Gossypium hirsutum LOC107934393 Major pollen allergen Ole e 10

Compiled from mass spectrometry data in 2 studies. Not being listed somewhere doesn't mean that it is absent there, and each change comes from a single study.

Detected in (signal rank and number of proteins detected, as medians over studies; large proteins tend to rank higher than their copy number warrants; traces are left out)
pollen, binucleate microspore stage — no. 350 of 4500 (1 study)
pollen — no. 220 of 810 (1 study)
anther — no. 2100 of 3100 (1 study)
leaf — no. 2000 of 3000 (1 study)